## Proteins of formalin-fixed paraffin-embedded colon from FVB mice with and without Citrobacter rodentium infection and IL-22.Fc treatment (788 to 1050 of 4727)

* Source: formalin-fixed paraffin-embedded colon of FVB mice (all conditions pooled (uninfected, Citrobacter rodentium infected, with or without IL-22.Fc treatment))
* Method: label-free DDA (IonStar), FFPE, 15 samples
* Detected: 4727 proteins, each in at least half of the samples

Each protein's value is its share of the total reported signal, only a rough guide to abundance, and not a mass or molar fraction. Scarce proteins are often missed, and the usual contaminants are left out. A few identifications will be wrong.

Cmas (N-acylneuraminate cytidylyltransferase) [Q99KK2]: 0.013%; Atl3 (Atlastin-3) [Q91YH5]: 0.012%; Ndufb4 (NADH dehydrogenase [ubiquinone] 1 beta subcomplex subunit 4) [Q9CQC7]: 0.012%; Tjp1 (Tight junction protein 1) [P39447]: 0.012%; Anp32a (Acidic leucine-rich nuclear phosphoprotein 32 family member A) [O35381]: 0.012%; Pls1 (Plastin-1) [Q3V0K9]: 0.012%; Lman2 (Vesicular integral-membrane protein VIP36) [Q9DBH5]: 0.012%; Lrpprc (Leucine-rich PPR motif-containing protein, mitochondrial) [Q6PB66]: 0.012%; Ciapin1 (Anamorsin) [Q8WTY4]: 0.012%; Rpl10l (Large ribosomal subunit protein uL16-like) [P86048]: 0.012%; Ppa1 (Inorganic pyrophosphatase) [Q9D819]: 0.012%; Pigr (Polymeric immunoglobulin receptor) [O70570]: 0.012%; Sgce (Epsilon-sarcoglycan) [O70258]: 0.012%; Stt3b (Dolichyl-diphosphooligosaccharide--protein glycosyltransferase subunit STT3B) [Q3TDQ1]: 0.012%; Rplp0 (Large ribosomal subunit protein uL10) [P14869]: 0.012%; Hkdc1 (Hexokinase HKDC1) [Q91W97]: 0.012%; Pfkl (ATP-dependent 6-phosphofructokinase, liver type) [P12382]: 0.012%; Lad1 (Ladinin-1) [P57016]: 0.012%; Me2 (NAD-dependent malic enzyme, mitochondrial) [Q99KE1]: 0.012%; Smarca5 (SWI/SNF-related matrix-associated actin-dependent regulator of chromatin subfamily A member 5) [Q91ZW3]: 0.012%; Lgals7 (Galectin-7) [O54974]: 0.012%; Ubr4 (E3 ubiquitin-protein ligase UBR4) [A2AN08]: 0.012%; H1-6 (Histone H1t) [Q07133]: 0.012%; Iars2 (Isoleucine--tRNA ligase, mitochondrial) [Q8BIJ6]: 0.012%.
Tra2b (Transformer-2 protein homolog beta) [P62996]: 0.012%; Glg1 (Golgi apparatus protein 1) [Q61543]: 0.012%; Tmed10 (Transmembrane emp24 domain-containing protein 10) [Q9D1D4]: 0.012%; Dcn (Decorin) [P28654]: 0.012%; Hexb (Beta-hexosaminidase subunit beta) [P20060]: 0.012%; Psma8 (Proteasome subunit alpha type-8) [Q9CWH6]: 0.012%; Tapbp (Tapasin) [Q9R233]: 0.012%; Chchd2 (Coiled-coil-helix-coiled-coil-helix domain-containing protein 2) [Q9D1L0]: 0.012%; Ctnna2 (Catenin alpha-2) [Q61301]: 0.012%; Glod4 (Glyoxalase domain-containing protein 4) [Q9CPV4]: 0.012%; Alad (Delta-aminolevulinic acid dehydratase) [P10518]: 0.012%; Actr1b (Beta-centractin) [Q8R5C5]: 0.012%; Esyt1 (Extended synaptotagmin-1) [Q3U7R1]: 0.012%; Eif2s2 (Eukaryotic translation initiation factor 2 subunit 2) [Q99L45]: 0.012%; Uggt1 (UDP-glucose:glycoprotein glucosyltransferase 1) [Q6P5E4]: 0.012%; Trim28 (Transcription intermediary factor 1-beta) [Q62318]: 0.012%; Add3 (Gamma-adducin) [Q9QYB5]: 0.012%; Anxa7 (Annexin A7) [Q07076]: 0.012%; Eif3h (Eukaryotic translation initiation factor 3 subunit H) [Q91WK2]: 0.012%; Cttn (Src substrate cortactin) [Q60598]: 0.012%; Smc1a (Structural maintenance of chromosomes protein 1A) [Q9CU62]: 0.012%; Snx1 (Sorting nexin-1) [Q9WV80]: 0.011%; Acsf2 (Medium-chain acyl-CoA ligase ACSF2, mitochondrial) [Q8VCW8]: 0.011%; Eif3k (Eukaryotic translation initiation factor 3 subunit K) [Q9DBZ5]: 0.011%.
Eif5a (Eukaryotic translation initiation factor 5A-1) [P63242]: 0.011%; Erap1 (Endoplasmic reticulum aminopeptidase 1) [Q9EQH2]: 0.011%; Cfl1 (Cofilin-1) [P18760]: 0.011%; Mcm7 (DNA replication licensing factor MCM7) [Q61881]: 0.011%; Kank2 (KN motif and ankyrin repeat domain-containing protein 2) [Q8BX02]: 0.011%; Gnai3 (Guanine nucleotide-binding protein G(i) subunit alpha-3) [Q9DC51]: 0.011%; Fam3d (Protein FAM3D) [P97805]: 0.011%; Akr1c13 (Aldo-keto reductase family 1 member C13) [Q8VC28]: 0.011%; Golm1 (Golgi membrane protein 1) [Q91XA2]: 0.011%; Ttn (Titin) [A2ASS6]: 0.011%; Dnm2 (Dynamin-2) [P39054]: 0.011%; Ckap4 (Cytoskeleton-associated protein 4) [Q8BMK4]: 0.011%; Rpl37a (Large ribosomal subunit protein eL43) [P61514]: 0.011%; Hsd11b2 (11-beta-hydroxysteroid dehydrogenase type 2) [P51661]: 0.011%; Sec23b (Protein transport protein Sec23B) [Q9D662]: 0.011%; Map2k2 (Dual specificity mitogen-activated protein kinase kinase 2) [Q63932]: 0.011%; Abhd14b (Putative protein-lysine deacylase ABHD14B) [Q8VCR7]: 0.011%; Prep (Prolyl endopeptidase) [Q9QUR6]: 0.011%; Nono (Non-POU domain-containing octamer-binding protein) [Q99K48]: 0.011%; Synpo2 (Synaptopodin-2) [Q91YE8]: 0.011%; Mars1 (Methionine--tRNA ligase, cytoplasmic) [Q68FL6]: 0.011%; Snu13 (NHP2-like protein 1) [Q9D0T1]: 0.011%; Acin1 (Apoptotic chromatin condensation inducer in the nucleus) [Q9JIX8]: 0.011%; Arih1 (E3 ubiquitin-protein ligase ARIH1) [Q9Z1K5]: 0.011%.
Psmd8 (26S proteasome non-ATPase regulatory subunit 8) [Q9CX56]: 0.011%; Abcf2 (ATP-binding cassette sub-family F member 2) [Q99LE6]: 0.011%; Gnai1 (Guanine nucleotide-binding protein G(i) subunit alpha-1) [B2RSH2]: 0.011%; Rplp2 (Large ribosomal subunit protein P2) [P99027]: 0.011%; Emilin1 (EMILIN-1) [Q99K41]: 0.011%; Nherf1 (Na(+)/H(+) exchange regulatory cofactor NHE-RF1) [P70441]: 0.011%; Acsm3 (Acyl-coenzyme A synthetase ACSM3, mitochondrial) [Q3UNX5]: 0.011%; Psmc6 (26S proteasome regulatory subunit 10B) [P62334]: 0.011%; Apeh (Acylamino-acid-releasing enzyme) [Q8R146]: 0.011%; Uqcrq (Cytochrome b-c1 complex subunit 8) [Q9CQ69]: 0.011%; Cd2ap (CD2-associated protein) [Q9JLQ0]: 0.011%; Glo1 (Lactoylglutathione lyase) [Q9CPU0]: 0.011%; Mcm6 (DNA replication licensing factor MCM6) [P97311]: 0.011%; Eci1 (Enoyl-CoA delta isomerase 1, mitochondrial) [P42125]: 0.011%; Actr1a (Alpha-centractin) [P61164]: 0.011%; Csnk1a1 (Casein kinase I isoform alpha) [Q8BK63]: 0.011%; Bcat2 (Branched-chain-amino-acid aminotransferase, mitochondrial) [O35855]: 0.011%; Sf3a1 (Splicing factor 3A subunit 1) [Q8K4Z5]: 0.011%; Pcbp3 (Poly(rC)-binding protein 3) [P57722]: 0.011%; Prkar1a (cAMP-dependent protein kinase type I-alpha regulatory subunit) [Q9DBC7]: 0.011%; Chchd3 (MICOS complex subunit Mic19) [Q9CRB9]: 0.011%; Prrc2c (Protein PRRC2C) [Q3TLH4]: 0.011%; Rbm25 (RNA-binding protein 25) [B2RY56]: 0.011%; Tjp2 (Tight junction protein 2) [Q9Z0U1]: 0.011%.
Pfas (Phosphoribosylformylglycinamidine synthase) [Q5SUR0]: 0.011%; Tln2 (Talin-2) [Q71LX4]: 0.011%; Serpina3k (Serine protease inhibitor A3K) [P07759]: 0.011%; Nedd4 (E3 ubiquitin-protein ligase NEDD4) [P46935]: 0.011%; Ak3 (GTP:AMP phosphotransferase AK3, mitochondrial) [Q9WTP7]: 0.011%; Pof1b (Protein POF1B) [Q8K4L4]: 0.011%; Ssrp1 (FACT complex subunit SSRP1) [Q08943]: 0.011%; Gpx1 (Glutathione peroxidase 1) [P11352]: 0.011%; Sorbs1 (Sorbin and SH3 domain-containing protein 1) [Q62417]: 0.011%; Rhog (Rho-related GTP-binding protein RhoG) [P84096]: 0.011%; Atp4a (Potassium-transporting ATPase alpha chain 1) [Q64436]: 0.011%; Top1 (DNA topoisomerase 1) [Q04750]: 0.011%; Srsf4 (Serine/arginine-rich splicing factor 4) [Q8VE97]: 0.011%; Ppp1r7 (Protein phosphatase 1 regulatory subunit 7) [Q3UM45]: 0.01%; Atp2b1 (Plasma membrane calcium-transporting ATPase 1) [G5E829]: 0.01%; Por (NADPH--cytochrome P450 reductase) [P37040]: 0.01%; Gfpt2 (Glutamine--fructose-6-phosphate aminotransferase [isomerizing] 2) [Q9Z2Z9]: 0.01%; Snrpd1 (Small nuclear ribonucleoprotein Sm D1) [P62315]: 0.01%; Mtap (S-methyl-5'-thioadenosine phosphorylase) [Q9CQ65]: 0.01%; Ranbp2 (E3 SUMO-protein ligase RanBP2) [Q9ERU9]: 0.01%; Lama4 (Laminin subunit alpha-4) [P97927]: 0.01%; St13 (Hsc70-interacting protein) [Q99L47]: 0.01%; Ide (Insulin-degrading enzyme) [Q9JHR7]: 0.01%; Sord (Sorbitol dehydrogenase) [Q64442]: 0.01%.
Myof (Myoferlin) [Q69ZN7]: 0.01%; Serpinc1 (Antithrombin-III) [P32261]: 0.01%; Rnf213 (E3 ubiquitin-protein ligase RNF213) [E9Q555]: 0.01%; Otub1 (Ubiquitin thioesterase OTUB1) [Q7TQI3]: 0.01%; Rps10 (Small ribosomal subunit protein eS10) [P63325]: 0.01%; Myl11 (Myosin regulatory light chain 11) [P97457]: 0.01%; Crip2 (Cysteine-rich protein 2) [Q9DCT8]: 0.01%; Sdhc (Succinate dehydrogenase cytochrome b560 subunit, mitochondrial) [Q9CZB0]: 0.01%; Abcd3 (ATP-binding cassette sub-family D member 3) [P55096]: 0.01%; Anxa8 (Annexin A8) [O35640]: 0.01%; Dync1li1 (Cytoplasmic dynein 1 light intermediate chain 1) [Q8R1Q8]: 0.01%; Yars1 (Tyrosine--tRNA ligase, cytoplasmic) [Q91WQ3]: 0.01%; Psmc5 (26S proteasome regulatory subunit 8) [P62196]: 0.01%; Lama2 (Laminin subunit alpha-2) [Q60675]: 0.01%; Rrm1 (Ribonucleoside-diphosphate reductase large subunit) [P07742]: 0.01%; Cpa1 (Carboxypeptidase A1) [Q7TPZ8]: 0.01%; Eml2 (Echinoderm microtubule-associated protein-like 2) [Q7TNG5]: 0.01%; Bpnt1 (3'(2'),5'-bisphosphate nucleotidase 1) [Q9Z0S1]: 0.01%; Dlst (Dihydrolipoyllysine-residue succinyltransferase component of 2-oxoglutarate dehydrogenase complex, mitochondrial) [Q9D2G2]: 0.01%; Erg28 (Ergosterol biosynthetic protein 28 homolog) [Q9ERY9]: 0.01%; Ndufa6 (NADH dehydrogenase [ubiquinone] 1 alpha subcomplex subunit 6) [Q9CQZ5]: 0.01%; Pgm1 (Phosphoglucomutase-1) [Q9D0F9]: 0.01%; Bdh1 (D-beta-hydroxybutyrate dehydrogenase, mitochondrial) [Q80XN0]: 0.01%; Snx2 (Sorting nexin-2) [Q9CWK8]: 0.01%.
Slc25a11 (Mitochondrial 2-oxoglutarate/malate carrier protein) [Q9CR62]: 0.01%; Purb (Transcriptional regulator protein Pur-beta) [O35295]: 0.01%; Uqcrfs1 (Cytochrome b-c1 complex subunit Rieske, mitochondrial) [Q9CR68]: 0.01%; Gstt1 (Glutathione S-transferase theta-1) [Q64471]: 0.01%; Hpx (Hemopexin) [Q91X72]: 0.0099%; Dnpep (Aspartyl aminopeptidase) [Q9Z2W0]: 0.0099%; Lbr (Delta(14)-sterol reductase LBR) [Q3U9G9]: 0.0099%; Rnpep (Aminopeptidase B) [Q8VCT3]: 0.0099%; Cct6b (T-complex protein 1 subunit zeta-2) [Q61390]: 0.0099%; Casp1 (Caspase-1) [P29452]: 0.0099%; Xdh (Xanthine dehydrogenase/oxidase) [Q00519]: 0.0098%; Hmga1 (High mobility group protein HMG-I/HMG-Y) [P17095]: 0.0098%; Ilf3 (Interleukin enhancer-binding factor 3) [Q9Z1X4]: 0.0098%; Gpa33 (Cell surface A33 antigen) [Q9JKA5]: 0.0098%; Ehd4 (EH domain-containing protein 4) [Q9EQP2]: 0.0098%; Sntb2 (Beta-2-syntrophin) [Q61235]: 0.0098%; Gmppb (Mannose-1-phosphate guanylyltransferase catalytic subunit beta) [Q8BTZ7]: 0.0097%; Rab2a (Ras-related protein Rab-2A) [P53994]: 0.0097%; Plekha6 (Pleckstrin homology domain-containing family A member 6) [Q7TQG1]: 0.0097%; Myo1b (Unconventional myosin-Ib) [P46735]: 0.0097%; Tpm4 (Tropomyosin alpha-4 chain) [Q6IRU2]: 0.0096%; Mcm3 (DNA replication licensing factor MCM3) [P25206]: 0.0096%; Mcm2 (DNA replication licensing factor MCM2) [P97310]: 0.0096%; Phgdh (D-3-phosphoglycerate dehydrogenase) [Q61753]: 0.0096%.
Rab21 (Ras-related protein Rab-21) [P35282]: 0.0096%; Pygl (Glycogen phosphorylase, liver form) [Q9ET01]: 0.0096%; S100a9 (Protein S100-A9) [P31725]: 0.0096%; Itga5 (Integrin alpha-5) [P11688]: 0.0096%; Tes (Testin) [P47226]: 0.0096%; Pkp3 (Plakophilin-3) [Q9QY23]: 0.0096%; Acot7 (Cytosolic acyl coenzyme A thioester hydrolase) [Q91V12]: 0.0096%; Pgm2 (Phosphopentomutase) [Q7TSV4]: 0.0096%; Gmps (GMP synthase [glutamine-hydrolyzing]) [Q3THK7]: 0.0095%; Vasp (Vasodilator-stimulated phosphoprotein) [P70460]: 0.0095%; Usp9x (Ubiquitin carboxyl-terminal hydrolase 9X) [P70398]: 0.0095%; Adsl (Adenylosuccinate lyase) [P54822]: 0.0095%; Cdk5rap3 (CDK5 regulatory subunit-associated protein 3) [Q99LM2]: 0.0095%; Snx12 (Sorting nexin-12) [O70493]: 0.0095%; Pitrm1 (Presequence protease, mitochondrial) [Q8K411]: 0.0095%; Tst (Thiosulfate sulfurtransferase) [P52196]: 0.0095%; Nnt (NAD(P) transhydrogenase, mitochondrial) [Q61941]: 0.0095%; Tecr (Very-long-chain enoyl-CoA reductase) [Q9CY27]: 0.0095%; Psmc1 (26S proteasome regulatory subunit 4) [P62192]: 0.0095%; Ngp (Neutrophilic granule protein) [O08692]: 0.0095%; Npm1 (Nucleophosmin) [Q61937]: 0.0094%; Nsun2 (RNA cytosine C(5)-methyltransferase NSUN2) [Q1HFZ0]: 0.0094%; Nop58 (Nucleolar protein 58) [Q6DFW4]: 0.0094%; Camk2d (Calcium/calmodulin-dependent protein kinase type II subunit delta) [Q6PHZ2]: 0.0094%.
Aspn (Asporin) [Q99MQ4]: 0.0094%; Flii (Protein flightless-1 homolog) [Q9JJ28]: 0.0094%; Copg2 (Coatomer subunit gamma-2) [Q9QXK3]: 0.0094%; Tpt1 (Translationally-controlled tumor protein) [P63028]: 0.0093%; Nucb1 (Nucleobindin-1) [Q02819]: 0.0093%; Prdx3 (Thioredoxin-dependent peroxide reductase, mitochondrial) [P20108]: 0.0093%; Aldh4a1 (Delta-1-pyrroline-5-carboxylate dehydrogenase, mitochondrial) [Q8CHT0]: 0.0092%; Ldb3 (LIM domain-binding protein 3) [Q9JKS4]: 0.0092%; Alyref (THO complex subunit 4) [O08583]: 0.0092%; Fam3a (Protein FAM3A) [Q9D8T0]: 0.0092%; Susd2 (Sushi domain-containing protein 2) [Q9DBX3]: 0.0091%; Rps6ka2 (Ribosomal protein S6 kinase alpha-2) [Q9WUT3]: 0.0091%; Impa1 (Inositol monophosphatase 1) [O55023]: 0.0091%; Vps4b (Vacuolar protein sorting-associated protein 4B) [P46467]: 0.0091%; Ap2a2 (AP-2 complex subunit alpha-2) [P17427]: 0.0091%; Cyp51a1 (Lanosterol 14-alpha demethylase) [Q8K0C4]: 0.009%; Nid2 (Nidogen-2) [O88322]: 0.009%; Dnaja2 (DnaJ homolog subfamily A member 2) [Q9QYJ0]: 0.009%; Anp32b (Acidic leucine-rich nuclear phosphoprotein 32 family member B) [Q9EST5]: 0.009%; Ptbp3 (Polypyrimidine tract-binding protein 3) [Q8BHD7]: 0.009%; Tpp2 (Tripeptidyl-peptidase 2) [Q64514]: 0.009%; Plaa (Phospholipase A-2-activating protein) [P27612]: 0.009%; Adh5 (Alcohol dehydrogenase class-3) [P28474]: 0.0089%; Mcm5 (DNA replication licensing factor MCM5) [P49718]: 0.0089%.
Pla2g4a (Cytosolic phospholipase A2) [P47713]: 0.0089%; Plg (Plasminogen) [P20918]: 0.0088%; Mgll (Monoglyceride lipase) [O35678]: 0.0088%; Fxr1 (RNA-binding protein FXR1) [Q61584]: 0.0088%; Cdk1 (Cyclin-dependent kinase 1) [P11440]: 0.0088%; Prg2 (Bone marrow proteoglycan) [Q61878]: 0.0088%; Supt5h (Transcription elongation factor SPT5) [O55201]: 0.0088%; Slc25a24 (Mitochondrial adenyl nucleotide antiporter SLC25A24) [Q8BMD8]: 0.0088%; Tomm70 (Mitochondrial import receptor subunit TOM70) [Q9CZW5]: 0.0088%; Pcca (Propionyl-CoA carboxylase alpha chain, mitochondrial) [Q91ZA3]: 0.0088%; Usp7 (Ubiquitin carboxyl-terminal hydrolase 7) [Q6A4J8]: 0.0088%; Q91V76 (Ester hydrolase C11orf54 homolog): 0.0088%; Lmod1 (Leiomodin-1) [Q8BVA4]: 0.0088%; Psmd1 (26S proteasome non-ATPase regulatory subunit 1) [Q3TXS7]: 0.0087%; Psmd6 (26S proteasome non-ATPase regulatory subunit 6) [Q99JI4]: 0.0087%; Arhgap1 (Rho GTPase-activating protein 1) [Q5FWK3]: 0.0087%; Eif3i (Eukaryotic translation initiation factor 3 subunit I) [Q9QZD9]: 0.0087%; Ppid (Peptidyl-prolyl cis-trans isomerase D) [Q9CR16]: 0.0087%; Sumo2 (Small ubiquitin-related modifier 2) [P61957]: 0.0087%; Ppp2r1b (Serine/threonine-protein phosphatase 2A 65 kDa regulatory subunit A beta isoform) [Q7TNP2]: 0.0087%; Gnb4 (Guanine nucleotide-binding protein subunit beta-4) [P29387]: 0.0087%; Dbi (Acyl-CoA-binding protein) [P31786]: 0.0087%; Aldh1a1 (Aldehyde dehydrogenase 1A1) [P24549]: 0.0087%; Ap2m1 (AP-2 complex subunit mu) [P84091]: 0.0087%.
Htt (Huntingtin) [P42859]: 0.0087%; Grpel1 (GrpE protein homolog 1, mitochondrial) [Q99LP6]: 0.0087%; Atp5f1e (ATP synthase F(1) complex subunit epsilon, mitochondrial) [P56382]: 0.0086%; Samm50 (Sorting and assembly machinery component 50 homolog) [Q8BGH2]: 0.0086%; Fbln1 (Fibulin-1) [Q08879]: 0.0086%; Mcam (Cell surface glycoprotein MUC18) [Q8R2Y2]: 0.0086%; Fabp4 (Fatty acid-binding protein, adipocyte) [P04117]: 0.0086%; Rrs1 (Ribosome biogenesis regulatory protein homolog) [Q9CYH6]: 0.0086%; Rtn4 (Reticulon-4) [Q99P72]: 0.0086%; Usp15 (Ubiquitin carboxyl-terminal hydrolase 15) [Q8R5H1]: 0.0086%; Rab6a (Ras-related protein Rab-6A) [P35279]: 0.0086%; Cyfip2 (Cytoplasmic FMR1-interacting protein 2) [Q5SQX6]: 0.0085%; U2af1 (Splicing factor U2AF 35 kDa subunit) [Q9D883]: 0.0085%; Plin3 (Perilipin-3) [Q9DBG5]: 0.0085%; Skt (Sickle tail protein) [A2AQ25]: 0.0085%; Mcu (Calcium uniporter protein, mitochondrial) [Q3UMR5]: 0.0085%; Gstm3 (Glutathione S-transferase Mu 3) [P19639]: 0.0085%; Parva (Alpha-parvin) [Q9EPC1]: 0.0085%; Pak2 (Serine/threonine-protein kinase PAK 2) [Q8CIN4]: 0.0085%; Ccdc22 (Coiled-coil domain-containing protein 22) [Q9JIG7]: 0.0085%; Dpp3 (Dipeptidyl peptidase 3) [Q99KK7]: 0.0085%; Sart1 (U4/U6.U5 tri-snRNP-associated protein 1) [Q9Z315]: 0.0085%; Scp2 (Sterol carrier protein 2) [P32020]: 0.0085%.